== rps-15a (Ribosomal Protein, Small subunit), Caenorhabditis elegans ==

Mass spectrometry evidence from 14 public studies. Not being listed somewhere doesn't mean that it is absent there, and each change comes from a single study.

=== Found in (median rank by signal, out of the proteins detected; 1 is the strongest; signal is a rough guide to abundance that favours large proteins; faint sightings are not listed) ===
whole organism — no. 110 of 4300 (4 studies, 49 to 270)
embryo — no. 89 of 1900 (1 study)
L4 larva — no. 180 of 1700 (1 study)
whole animal — no. 300 of 4700 (2 studies, 210 to 380)
whole body — no. 160 of 1200 (4 studies, 87 to 320)
whole worm — no. 180 of 1400 (1 study)

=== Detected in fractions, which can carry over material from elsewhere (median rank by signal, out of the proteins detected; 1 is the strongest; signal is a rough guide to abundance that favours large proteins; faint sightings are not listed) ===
whole animal, insoluble fraction — no. 69 of 3900 (1 study)
whole animal, polysomes — no. 62 of 2900 (1 study)

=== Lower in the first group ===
insoluble protein aggregates from Caenorhabditis elegans | day 6 vs day 0, wild type | 1.7x (n=3)
whole day 5 adult Caenorhabditis elegans worms | rpn-6 RNAi vs empty vector RNAi | 2.3x (n=3)